**Ero1a, ERO1-like protein alpha, Mus musculus (entries 1 to 218 of 436)**

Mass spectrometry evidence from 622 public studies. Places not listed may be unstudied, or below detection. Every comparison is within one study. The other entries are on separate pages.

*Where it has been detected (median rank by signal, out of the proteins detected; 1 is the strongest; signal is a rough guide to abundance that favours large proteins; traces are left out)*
  lung fibroblasts  rank 39 of 7100 (1 study)
  pericytes  rank 180 of 5000 (1 study)
  Th2 cells  rank 230 of 7200 (2 studies)
  mast cells  rank 220 of 6600 (1 study)
  pulmonary artery smooth muscle cells  rank 150 of 2200 (1 study)
  activated T cells  rank 170 of 2300 (1 study)
  hematopoietic progenitor cells  rank 300 of 6600 (1 study)
  pancreas  rank 370 of 7400 (2 studies, 310 to 420)
  cytotoxic T cells  rank 340 of 6600 (5 studies, 120 to 690)
  B16 cells  rank 330 of 5600 (1 study)
  lymph node fibroblastic reticular cells  rank 240 of 2800 (1 study)
  γδT17 cells  rank 360 of 6100 (1 study)
  cancer-associated fibroblasts  rank 350 of 5500 (1 study)
  MIN6 cells  rank 350 of 5600 (2 studies, 190 to 520)
  intestinal organoids  rank 360 of 4600 (3 studies, 320 to 740)
  NSC-34 cells  rank 440 of 6300 (1 study)
  Th17 cells  rank 380 of 4600 (2 studies, 230 to 530)
  lymph node T cells  rank 500 of 7000 (1 study)
  bone marrow neutrophils  rank 380 of 3700 (4 studies, 250 to 530)
  MH22a cells  rank 500 of 6300 (1 study)
  spinal cord macrophages  rank 610 of 8400 (1 study)
  spermatocytes  rank 560 of 7000 (1 study)
  Hoxb8-derived neutrophils  rank 440 of 3900 (1 study)
  activated splenocytes  rank 530 of 5000 (1 study)
  E0771 cells  rank 590 of 6000 (1 study)
  monocytic MDSCs  rank 330 of 1900 (1 study)
  mixed forebrain culture  rank 450 of 3300 (1 study)
  pancreatic islets  rank 600 of 5700 (6 studies, 59 to 960)
  LLC cells  rank 600 of 5500 (1 study)
  Neuro-2a cells  rank 620 of 5200 (4 studies, 500 to 750)
  blood basophils  rank 520 of 3700 (1 study)
  induced regulatory T cells  rank 530 of 3800 (1 study)
  RAW264.7 cells  rank 560 of 3800 (6 studies, 83 to 870)
  C2C12 myoblasts  rank 380 of 1700 (1 study)
  AML cells  rank 690 of 5600 (1 study)
  bone marrow myeloid cells  rank 170 of 300 (1 study)
  Ba/F3 cells  rank 700 of 4900 (3 studies, 290 to 850)
  LM3 cells  rank 760 of 5800 (1 study)
  lung neutrophils  rank 640 of 4000 (2 studies, 360 to 930)
  blood progenitor cells  rank 940 of 8300 (1 study)
  TtT/GF cells  rank 460 of 2000 (1 study)
  immortalized bone marrow-derived macrophages  rank 720 of 4400 (5 studies, 310 to 1600)
  podocytes  rank 810 of 5500 (2 studies)
  T-cell blasts  rank 720 of 4100 (1 study)
  hepatoma cells  rank 1000 of 8600 (1 study)
  pancreatic cancer cells  rank 950 of 7100 (1 study)
  bone marrow-derived dendritic cells  rank 620 of 2900 (2 studies, 310 to 930)
  CD8+ T cells  rank 950 of 6500 (15 studies, middle half 460 to 1900)
  GT1-7 cells  rank 720 of 3700 (1 study)
  liver sinusoidal endothelial cells  rank 960 of 6500 (1 study)
  nucleus pulposus  rank 780 of 4300 (1 study)
  blood myeloid cells  rank 920 of 6000 (1 study)
  intestinal crypts  rank 820 of 4100 (1 study)
  fibroblasts  rank 1000 of 6400 (2 studies, 910 to 1100)
  forebrain excitatory neurons  rank 880 of 4700 (1 study)
  bone marrow inflammatory monocytes  rank 1100 of 6700 (1 study)
  T cells  rank 1000 of 6100 (3 studies, 260 to 1600)
  3T3-L1 adipocytes  rank 730 of 3000 (1 study)
  Hoxb8-derived macrophages  rank 960 of 5100 (2 studies, 390 to 1500)
  CD4+ T cells  rank 1200 of 7100 (7 studies, 850 to 3000)
  CT26 cells  rank 640 of 2100 (1 study)
  spermatogonia  rank 1100 of 5900 (2 studies)
  Hoxb8 progenitor cells  rank 980 of 4800 (1 study)
  hepatocytes  rank 1200 of 6600 (3 studies, 1000 to 1900)
  Paneth cells  rank 980 of 4600 (1 study)
  IMG microglial cells  rank 1300 of 7700 (2 studies, 1000 to 1500)
  Paneth cells (Mus musculus with Salmonella enterica)  rank 990 of 4600 (1 study)
  gastric epithelial cells  rank 980 of 4400 (1 study)
  skin fibroblasts  rank 1100 of 5400 (1 study)
  bone marrow  rank 1000 of 4400 (4 studies, 850 to 1600)
  round spermatids  rank 1200 of 6100 (2 studies, 970 to 1500)
  alveolar macrophages  rank 980 of 4000 (1 study)
  leukemia stem cells  rank 1200 of 6100 (2 studies, 1100 to 1300)
  forearm bone  rank 1200 of 6400 (1 study)
  colon epithelial cells  rank 1100 of 4700 (5 studies, 1000 to 1900)
  forebrain  rank 1400 of 7600 (1 study)
  intestinal epithelial cells  rank 1300 of 7300 (1 study)
  lung tumor  rank 1100 of 5000 (2 studies, 680 to 1600)
  bone marrow-derived dendritic cells (Mus musculus with Murine coronavirus)  rank 800 of 2600 (1 study)
  MEF cells  rank 1100 of 5100 (1 study)
  N9 microglia  rank 1300 of 6300 (1 study)
  pelvis  rank 1300 of 6100 (1 study)
  liver-recruited macrophages  rank 1100 of 4600 (1 study)
  gastruloids  rank 1200 of 5000 (1 study)
  natural killer cells  rank 1100 of 4600 (2 studies, 340 to 1900)
  stomach  rank 1500 of 7700 (3 studies, 1400 to 2000)
  ML-1 cells  rank 1400 of 7000 (1 study)
  iKras PDAC cells  rank 1200 of 5100 (1 study)
  mIMCD-3 cells  rank 1200 of 5100 (2 studies, 1200 to 1300)
  colon epithelium (Mus musculus with Citrobacter rodentium)  rank 1400 of 6300 (1 study)
  C2C12 cells  rank 1300 of 6100 (2 studies, 1300 to 1400)
  immortalized macrophages  rank 1000 of 3400 (2 studies, 990 to 1000)
  pancreatic cancer organoids  rank 1200 of 5100 (1 study)
  gonadal white adipocytes  rank 1500 of 7600 (1 study)
  femur  rank 1400 of 6200 (1 study)
  dorsal root ganglion  rank 1600 of 7900 (3 studies, 820 to 1800)
  tenocytes  rank 1400 of 6200 (1 study)
  midbrain  rank 1300 of 5100 (1 study)
  embryonic fibroblasts  rank 1300 of 4800 (26 studies, middle half 1000 to 1600)
  cultured microglia  rank 1500 of 7000 (1 study)
  preosteoclasts  rank 1400 of 5600 (1 study)
  KPK cells  rank 1100 of 3700 (1 study)
  liver endothelial cells  rank 1200 of 4100 (1 study)
  macrophages  rank 1400 of 5500 (2 studies, 1100 to 1700)
  primary hepatocytes  rank 1300 of 4900 (2 studies, 1300 to 1400)
  abscess interface (Mus musculus with Staphylococcus aureus)  rank 890 of 2200 (1 study)
  bone marrow monocytes  rank 1200 of 4100 (1 study)
  BV-2 cells  rank 1500 of 6000 (5 studies, 230 to 1800)
  calvarial osteoblasts  rank 1300 of 4800 (1 study)
  small intestine  rank 1500 of 6000 (2 studies, 1400 to 1600)
  glomeruli  rank 1900 of 9700 (1 study)
  MutuDC cells  rank 1600 of 6400 (1 study)
  testis  rank 1500 of 5900 (7 studies, 950 to 1700)
  bone marrow-derived macrophages  rank 1300 of 4300 (12 studies, middle half 720 to 1500)
  ileum  rank 1200 of 3800 (2 studies, 1000 to 1400)
  mesangial cells  rank 1200 of 3500 (1 study)
  type II pneumocytes  rank 800 of 1600 (1 study)
  mini-oocytes  rank 1600 of 6000 (1 study)
  bEnd.3 cells  rank 1500 of 5300 (2 studies, 1300 to 1700)
  fetal liver HSPCs  rank 1200 of 3800 (1 study)
  small intestine epithelium  rank 1300 of 4200 (2 studies, 1000 to 1600)
  thoracic aorta  rank 1800 of 7900 (1 study)
  glomerular endothelial cells  rank 1300 of 4000 (1 study)
  dorsal root ganglion macrophages  rank 880 of 1900 (1 study)
  adipose tissue  rank 1700 of 6500 (1 study)
  pre-B cells  rank 1100 of 3100 (1 study)
  BMA3.1A7 cells  rank 1500 of 5500 (1 study)
  lung adenocarcinoma cells  rank 1500 of 5500 (1 study)
  lineage-negative bone marrow cells  rank 1300 of 4000 (1 study)
  proximal colon  rank 1600 of 5900 (1 study)
  Hoxb8-FL cells  rank 1100 of 2600 (1 study)
  distal colon  rank 1600 of 6000 (1 study)
  calvaria  rank 1400 of 4600 (1 study)
  large intestine  rank 1800 of 7300 (1 study)
  cardiac outflow tract  rank 1700 of 6200 (1 study)
  gonadal adipose tissue  rank 1700 of 6400 (1 study)
  NIH-3T3 cells  rank 1600 of 5300 (6 studies, 780 to 1900)
  embryo head  rank 1900 of 7400 (1 study)
  astrocytes  rank 1800 of 6800 (2 studies, 1400 to 2200)
  colon  rank 1300 of 3700 (10 studies, middle half 1300 to 1600)
  brain endothelial cells  rank 1400 of 4300 (5 studies, 1100 to 1500)
  cortical thymic epithelial cells  rank 1200 of 2900 (1 study)
  lung  rank 1700 of 5800 (17 studies, middle half 1500 to 2000)
  small cell lung cancer cells  rank 1700 of 5700 (1 study)
  EpH4 cells  rank 930 of 1800 (1 study)
  J774A.1 cells  rank 1700 of 5900 (1 study)
  Hepa 1-6 cells  rank 2000 of 7800 (1 study)
  kidney abscess (Mus musculus with Staphylococcus aureus)  rank 1000 of 2100 (1 study)
  C2C12 myotubes  rank 1600 of 5400 (2 studies, 1300 to 2000)
  back skin dermis  rank 980 of 1900 (1 study)
  activated B cells  rank 2000 of 7800 (2 studies, 1900 to 2100)
  intestine  rank 1800 of 6000 (4 studies, 1100 to 2000)
  thymus  rank 2000 of 7800 (3 studies, 1700 to 2700)
  peritoneal macrophages  rank 1900 of 6800 (1 study)
  kidney glomerulus  rank 2200 of 8800 (1 study)
  Y1 cells  rank 1400 of 3400 (1 study)
  B16-F10 cells  rank 2000 of 7400 (1 study)
  aorta  rank 1600 of 4400 (3 studies, 1400 to 2100)
  jejunum  rank 1800 of 5400 (3 studies, 880 to 1900)
  thalamus  rank 2300 of 8800 (1 study)
  superior mesenteric artery  rank 1200 of 2400 (1 study)
  synovial fluid  rank 1100 of 2000 (1 study)
  skin  rank 1900 of 5500 (2 studies, 1700 to 2100)
  osteoclasts  rank 1500 of 3400 (1 study)
  pancreatic epithelial cells  rank 1900 of 5400 (1 study)
  peritoneal mast cells  rank 1700 of 4700 (1 study)
  ear dermis  rank 1100 of 2000 (1 study)
  posterior presomitic mesoderm  rank 2200 of 7400 (1 study)
  kidney medullary cells  rank 1700 of 4200 (1 study)
  spleen  rank 2200 of 7000 (10 studies, middle half 1700 to 2400)
  lens  rank 1500 of 3100 (2 studies, 1400 to 1500)
  RIL-175 cells  rank 1200 of 1900 (1 study)
  KP-1 cells  rank 1600 of 3600 (1 study)
  B cells  rank 2100 of 6000 (3 studies, 2100 to 3000)
  saliva  rank 1400 of 2700 (1 study)
  subcutaneous white adipose tissue  rank 2100 of 6100 (3 studies, 2000 to 3200)
  cortical astrocytes  rank 2200 of 6500 (1 study)
  anterior presomitic mesoderm  rank 2300 of 7500 (1 study)
  primary myoblasts  rank 1800 of 4100 (1 study)
  corpus callosum  rank 2000 of 5100 (2 studies, 1600 to 2300)
  somites  rank 2400 of 7500 (1 study)
  morula  rank 1600 of 3300 (1 study)
  subcutaneous adipose tissue  rank 2200 of 6200 (2 studies, 2000 to 2400)
  epididymal white adipose tissue  rank 2100 of 5500 (4 studies, 990 to 2600)
  hypothalamus  rank 2300 of 6300 (5 studies, 1900 to 3900)
  renal proximal tubule cells  rank 1300 of 2000 (1 study)
  splenic red pulp macrophages  rank 2300 of 6400 (1 study)
  liver  rank 2100 of 5100 (72 studies, middle half 1800 to 2500)
  CGR8 cells  rank 2300 of 6000 (1 study)
  hippocampal neurons  rank 2500 of 7300 (2 studies, 2000 to 3000)
  submandibular gland  rank 1800 of 3900 (1 study)
  visceral adipose tissue  rank 2300 of 6400 (2 studies, 1900 to 2700)
  embryonic stem cells  rank 2100 of 5000 (25 studies, middle half 1600 to 2400)
  spleen T cells  rank 1700 of 3300 (1 study)
  alveolar type 2 cells  rank 1800 of 3700 (1 study)
  full-grown oocytes  rank 1800 of 3800 (2 studies, 1600 to 2000)
  late 1-cell embryo  rank 2100 of 5200 (2 studies, 1900 to 2400)
  cardiomyocytes  rank 2300 of 5800 (2 studies, 1900 to 2700)
  cecum  rank 1900 of 4200 (1 study)
  Pfa1 embryonic fibroblasts  rank 1300 of 1900 (1 study)
  kidney tubules  rank 2300 of 6100 (2 studies, 2100 to 2500)
  reprogrammed hepatocytes  rank 1900 of 3800 (1 study)
  activated CD4+ T cells  rank 2000 of 4600 (2 studies, 1100 to 3000)
  head  rank 2300 of 5800 (1 study)
  glomerulus  rank 2200 of 5100 (4 studies, 1700 to 3700)
  cortex  rank 2300 of 5400 (2 studies, 1800 to 2800)
  embryo  rank 2300 of 5400 (2 studies, 2000 to 2500)
  right atrium  rank 2300 of 5500 (2 studies)
  bone marrow-derived macrophages (Mus musculus with Mycobacterium avium)  rank 1400 of 2100 (1 study)
  neuroblastoma tumor  rank 2800 of 8200 (2 studies, 2100 to 3500)
  naive CD4+ T cells  rank 2000 of 4200 (2 studies, 1900 to 2100)
  retinal progenitor cells  rank 2100 of 4700 (1 study)
  microglia  rank 2300 of 5600 (8 studies, middle half 1800 to 2700)
  circle of Willis  rank 2000 of 4000 (1 study)
  pluripotent stem cells  rank 2700 of 7000 (1 study)
  sperm  rank 2200 of 4600 (2 studies, 1900 to 2400)
  nucleus accumbens  rank 2300 of 5400 (1 study)
  peritoneal exudate cells  rank 2200 of 4700 (1 study)